# Family with sequence similarity 107 member B (FAM107B), Sus scrofa [A0A5G2R1P7]

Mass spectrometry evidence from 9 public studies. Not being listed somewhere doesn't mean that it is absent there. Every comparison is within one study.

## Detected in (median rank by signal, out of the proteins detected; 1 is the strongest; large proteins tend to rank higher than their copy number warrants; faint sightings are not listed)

  skeletal muscle: rank 440 of 3000 (1 study)
  lung: rank 1200 of 4600 (1 study)
  fermented sausage (Sus scrofa with Lactococcus lactis): rank 770 of 1900 (1 study)
  anterior pituitary cells: rank 2000 of 6400 (1 study)
  airway leukocytes: rank 1300 of 2400 (1 study)
  heart left ventricle: rank 2000 of 3500 (1 study)
  cerebral cortex: rank 2400 of 4600 (1 study)
  liver: rank 2900 of 5600 (1 study)
  caudate nucleus: rank 3600 of 5100 (1 study)
  pancreas: rank 3900 of 6000 (1 study)

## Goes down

  Duchenne muscular dystrophy model (DMD exon 52 deletion) vs wild type, in skeletal muscle (tibialis cranialis) of 3.5-month-old pigs: 2.5-fold (n=3)